# SPBC3E7.11c Uncharacterized J domain-containing protein C3E7.11c, Schizosaccharomyces pombe

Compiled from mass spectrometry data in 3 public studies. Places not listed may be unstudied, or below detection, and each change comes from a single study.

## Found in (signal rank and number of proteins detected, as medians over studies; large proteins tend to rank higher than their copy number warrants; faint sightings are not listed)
  cultured cells [#1500 of 2400 (2 studies, 1400 to 1500)]

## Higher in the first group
  thiamine (4 h, slp1 repression) vs 0 h [fission yeast p41-nmt1:slp1 cells grown in EMM]: 1.6x (n=4)
  thiamine (5 h, slp1 repression) vs 0 h [fission yeast p41-nmt1:slp1 cells grown in EMM]: 1.5x (n=4)
  thiamine (6 h, slp1 repression) vs 0 h [fission yeast p41-nmt1:slp1 cells grown in EMM]: 1.8x (n=4)

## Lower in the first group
  phosphate-free medium for 12 h vs before starvation [Schizosaccharomyces pombe whole-cell lysates]: 1.4x
  phosphate-free medium for 24 h vs before starvation [Schizosaccharomyces pombe whole-cell lysates]: 1.7x